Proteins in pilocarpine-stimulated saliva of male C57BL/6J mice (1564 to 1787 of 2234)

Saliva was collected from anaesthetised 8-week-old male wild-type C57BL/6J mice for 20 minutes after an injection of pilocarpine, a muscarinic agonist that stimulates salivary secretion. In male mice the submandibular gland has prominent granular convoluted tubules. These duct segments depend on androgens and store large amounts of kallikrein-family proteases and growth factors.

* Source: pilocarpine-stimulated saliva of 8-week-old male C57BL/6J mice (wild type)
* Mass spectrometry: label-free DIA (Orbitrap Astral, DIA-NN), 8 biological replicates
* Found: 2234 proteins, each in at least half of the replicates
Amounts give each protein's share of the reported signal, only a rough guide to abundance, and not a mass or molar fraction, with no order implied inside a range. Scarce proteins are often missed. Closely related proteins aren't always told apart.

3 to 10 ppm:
Cytosolic acyl coenzyme A thioester hydrolase (Acot7); Acylphosphatase-1 (Acyp1); Afadin (Afdn); Adenylate kinase isoenzyme 1 (Ak1); GTP:AMP phosphotransferase AK3, mitochondrial (Ak3); Estradiol 17 beta-dehydrogenase 5 (Akr1c6); Alpha-aminoadipic semialdehyde dehydrogenase (Aldh7a1); AP-2 complex subunit alpha-2 (Ap2a2).
DNA repair nuclease/redox regulator APEX1 (Apex1); Rho guanine nucleotide exchange factor 10-like protein (Arhgef10l); Asparagine synthetase [glutamine-hydrolyzing] (Asns); Ubiquitin-like-conjugating enzyme ATG3 (Atg3); Phospholipid-transporting ATPase IH (Atp11a); Probable cation-transporting ATPase 13A5 (Atp13a5); ATP synthase F(1) complex subunit delta, mitochondrial (Atp5f1d); ATP synthase F(0) complex subunit e, mitochondrial (Atp5me).
Biliverdin reductase A (Blvra); C5a anaphylatoxin chemotactic receptor 1 (C5ar1); Hsp90 co-chaperone Cdc37 (Cdc37); Chloride intracellular channel protein 3 (Clic3); CCHC-type zinc finger nucleic acid binding protein (Cnbp); Cytochrome c oxidase subunit 6B1 (Cox6b1); Lambda-crystallin homolog (Cryl1); Casein kinase II subunit alpha (Csnk2a1).
Cysteine and glycine-rich protein 1 (Csrp1); Catenin beta-1 (Ctnnb1); Cullin-1 (Cul1); Cytochrome P450 2B10 (Cyp2b10); Dynactin subunit 1 (Dctn1); ATP-dependent RNA helicase A (Dhx9); Protein diaphanous homolog 1 (Diaph1); DnaJ homolog subfamily A member 4 (Dnaja4).
Ethylmalonyl-CoA decarboxylase (Echdc1); Enoyl-CoA hydratase, mitochondrial (Echs1); 116 kDa U5 small nuclear ribonucleoprotein component (Eftud2); Eukaryotic translation initiation factor 3 subunit D (Eif3d); Elongin-C (Eloc); Electron transfer flavoprotein subunit alpha, mitochondrial (Etfa); FAS-associated factor 1 (Faf1); Phenylalanine--tRNA ligase beta subunit (Farsb).
Peptidyl-prolyl cis-trans isomerase FKBP3 (Fkbp3); FAD synthase (Flad1); Protein flightless-1 homolog (Flii); Lysosomal alpha-glucosidase (Gaa); Polypeptide N-acetylgalactosaminyltransferase 4 (Galnt4); Polypeptide N-acetylgalactosaminyltransferase 6 (Galnt6); Trifunctional purine biosynthetic protein adenosine-3 (Gart); Glycerol kinase (Gk).
Gastrokine-3 (Gkn3); Beta-galactosidase (Glb1); Glucosamine-6-phosphate deaminase 1 (Gnpda1); Glycerol-3-phosphate dehydrogenase, mitochondrial (Gpd2); Glutathione S-transferase Mu 4 (Gstm4); H-2 class I histocompatibility antigen, D-B alpha chain (H2-D1); Trifunctional enzyme subunit alpha, mitochondrial (Hadha); Trifunctional enzyme subunit beta, mitochondrial (Hadhb).
Tyrosine-protein kinase HCK (Hck); Hexokinase-3 (Hk3); Hydroxymethylglutaryl-CoA synthase, cytoplasmic (Hmgcs1); E3 ubiquitin-protein ligase HUWE1 (Huwe1); Interleukin-1 receptor antagonist protein (Il1rn); Inositol monophosphatase 2 (Impa2); Importin-5 (Ipo5); Inositol-3-phosphate synthase 1 (Isyna1).
Integrin alpha-L (Itgal); Isovaleryl-CoA dehydrogenase, mitochondrial (Ivd); Uncharacterized protein KIAA0513 (Kiaa0513); Keratin, type I cytoskeletal 39 (Krt39); Endoribonuclease LACTB2 (Lactb2); Leucine-rich repeat-containing protein 39 (Lrrc39); Leucine-rich repeat flightless-interacting protein 1 (Lrrfip1); MANSC domain-containing protein 1 (Mansc1).
Dual specificity mitogen-activated protein kinase kinase 4 (Map2k4); Microtubule-associated protein 4 (Map4); Protein MEMO1 (Memo1); Mannosyl-oligosaccharide glucosidase (Mogs); Mucin-1 (Muc1); Unconventional myosin-XVIIIa (Myo18a); Neutrophil cytosol factor 1 (Ncf1); Protein NDRG2 (Ndrg2).
NADH-ubiquinone oxidoreductase 75 kDa subunit, mitochondrial (Ndufs1); E3 ubiquitin-protein ligase NEDD4 (Nedd4); Neurolysin, mitochondrial (Nln); 2-oxoglutarate dehydrogenase complex component E1 (Ogdh); Olfactomedin-4 (Olfm4); Oxysterol-binding protein 1 (Osbp); MLV-related proviral Env polyprotein (P10404); Poly(rC)-binding protein 2 (Pcbp2).
Cytosolic phospholipase A2 epsilon (Pla2g4e); Phospholipase A-2-activating protein (Plaa); 1-phosphatidylinositol 4,5-bisphosphate phosphodiesterase gamma-2 (Plcg2); Plexin-B2 (Plxnb2); Serine/threonine-protein phosphatase 5 (Ppp5c); Palmitoyl-protein thioesterase 1 (Ppt1); Pre-mRNA-processing-splicing factor 8 (Prpf8); Ribose-phosphate pyrophosphokinase 1 (Prps1).
Phosphoserine phosphatase (Psph); Ester hydrolase C11orf54 homolog (Q91V76); Uncharacterized protein C6orf132 homolog (Q91Z58); Ras-related protein Rab-22A (Rab22a/Rab31); Ras-related protein Rab-32 (Rab32); Ras-related protein Rab-8A (Rab8a); UV excision repair protein RAD23 homolog A (Rad23a); Protein RCC2 (Rcc2).
Large ribosomal subunit protein uL22 (Rpl17); Large ribosomal subunit protein eL32 (Rpl32); Small ribosomal subunit protein eS17 (Rps17); Small ribosomal subunit protein uS12 (Rps23); Ras-related protein R-Ras2 (Rras2); Protein S100-A8 (S100a8); Ribosome maturation protein SBDS (Sbds); Protein scribble homolog (Scrib).
Protein SEC13 homolog (Sec13); Semaphorin-4B (Sema4b); Nucleotide exchange factor SIL1 (Sil1); Zinc transporter 7 (Slc30a7); Zinc transporter ZIP4 (Slc39a4); STAM-binding protein (Stambp); Succinate--CoA ligase [ADP/GDP-forming] subunit alpha, mitochondrial (Suclg1); Nesprin-1 (Syne1).
TBC1 domain family member 10A (Tbc1d10a); Transferrin receptor protein 1 (Tfrc); Protein-glutamine gamma-glutamyltransferase 5 (Tgm5); Metalloproteinase inhibitor 3 (Timp3); Transmembrane protein 33 (Tmem33); Lamina-associated polypeptide 2, isoforms beta/delta/epsilon/gamma (Tmpo); Protein disulfide-isomerase TMX3 (Tmx3); Tumor protein D54 (Tpd52l2).
Ubiquitin-like modifier-activating enzyme 6 (Uba6); Cytochrome b-c1 complex subunit 7 (Uqcrb); Ubiquitin carboxyl-terminal hydrolase 4 (Usp4).

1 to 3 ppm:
ATP-binding cassette sub-family A member 13 (Abca13); Acetyl-coenzyme A synthetase, cytoplasmic (Acss2); Disintegrin and metalloproteinase domain-containing protein 8 (Adam8); Adhesion G-protein coupled receptor G1 (Adgrg1); Aminoacyl tRNA synthase complex-interacting multifunctional protein 1 (Aimp1); Adenylate kinase 2, mitochondrial (Ak2); Acidic leucine-rich nuclear phosphoprotein 32 family member A (Anp32a); AP-1 complex subunit sigma-1A (Ap1s1); V-type proton ATPase subunit D (Atp6v1d).
V-type proton ATPase subunit F (Atp6v1f); Beta-1,4 N-acetylgalactosaminyltransferase 1 (B4galnt1); Carbonic anhydrase 1 (Ca1); Caspase-6 (Casp6); Claudin-17 (Cldn17); Coatomer subunit epsilon (Cope); Cysteine-rich protein 1 (Crip1); Tyrosine-protein kinase CSK (Csk); Casein kinase II subunit beta (Csnk2b).
Drebrin-like protein (Dbnl); Density-regulated protein (Denr); Disco-interacting protein 2 homolog B (Dip2b); Dickkopf-related protein 3 (Dkk3); DnaJ homolog subfamily A member 1 (Dnaja1); DnaJ homolog subfamily C member 8 (Dnajc8); Dynamin-1-like protein (Dnm1l); Eukaryotic translation initiation factor 2A (Eif2a); Eukaryotic translation initiation factor 3 subunit A (Eif3a).
Eukaryotic translation initiation factor 3 subunit C (Eif3c); Eukaryotic translation initiation factor 3 subunit F (Eif3f); Eukaryotic translation initiation factor 5 (Eif5); Enolase-phosphatase E1 (Enoph1); Fibulin-1 (Fbln1); Formyl peptide receptor 2 (Fpr2); UDP-glucose 4-epimerase (Gale); Polypeptide N-acetylgalactosaminyltransferase 10 (Galnt10); Mannose-1-phosphate guanylyltransferase regulatory subunit alpha (Gmppa).
Guanine nucleotide-binding protein subunit alpha-13 (Gna13); Golgi membrane protein 1 (Golm1); COP9 signalosome complex subunit 1 (Gps1); H-2 class I histocompatibility antigen, K-B alpha chain (H2-K1); Probable E3 ubiquitin-protein ligase HERC4 (Herc4); Protein Hook homolog 1 (Hook1); 11-beta-hydroxysteroid dehydrogenase 1 (Hsd11b1); Interferon-activable protein 204 (Ifi204); Immunoglobulin kappa chain variable 12-41 (Igkv12-41).
Inosine-5'-monophosphate dehydrogenase 2 (Impdh2); Integrin alpha-6 (Itga6); Protein lin-7 homolog C (Lin7c); Cation-dependent mannose-6-phosphate receptor (M6pr); Protein mago nashi homolog (Magoh/Magohb); MARCKS-related protein (Marcksl1); Mannose-6-phosphate isomerase (Mpi); Unconventional myosin-Id (Myo1d); Unconventional myosin-Vb (Myo5b).
Nicotinamide phosphoribosyltransferase (Nampt); Neogenin (Neo1); Non-POU domain-containing octamer-binding protein (Nono); Probable aminopeptidase NPEPL1 (Npepl1); Diphosphoinositol polyphosphate phosphohydrolase 2 (Nudt4); Ubiquitin thioesterase OTUB2 (Otub2); Ig lambda-1 chain C region (P01843); Prenylcysteine oxidase 1 (Pcyox1); Peptidase inhibitor 16 (Pi16).
Pyridoxal phosphate homeostasis protein (Plpbp); Protein arginine N-methyltransferase 1 (Prmt1); 26S proteasome regulatory subunit 10B (Psmc6); N-acetyltaurine hydrolase (Pter); Tyrosine-protein phosphatase non-receptor type 11 (Ptpn11); Peroxidasin homolog (Pxdn); Glutaminyl-peptide cyclotransferase (Qpct); Geranylgeranyl transferase type-2 subunit alpha (Rabggta); Rho-associated protein kinase 1 (Rock1).
Large ribosomal subunit protein eL28 (Rpl28); Protein S100-A5 (S100a5); Sodium channel and clathrin linker 1 (Sclt1); Protein transport protein Sec23B (Sec23b); Tyrosine-protein phosphatase non-receptor type substrate 1 (Sirpa); Solute carrier family 2, facilitated glucose transporter member 3 (Slc2a3); Sodium- and chloride-dependent neutral and basic amino acid transporter B(0+) (Slc6a14); Sphingomyelin phosphodiesterase 3 (Smpd3); Stomatin (Stom).
Tapasin (Tapbp); TBC1 domain family member 17 (Tbc1d17); Tubulin-folding cofactor B (Tbcb); Transmembrane emp24 domain-containing protein 5 (Tmed5); Tubulin alpha-8 chain (Tuba8); Thioredoxin domain-containing protein 12 (Txndc12); Thioredoxin domain-containing protein 5 (Txndc5); Ubiquilin-2 (Ubqln2); Ubiquitin carboxyl-terminal hydrolase isozyme L5 (Uchl5).
Intermembrane lipid transfer protein VPS13C (Vps13c); Y-box-binding protein 1 (Ybx1); Y-box-binding protein 3 (Ybx3).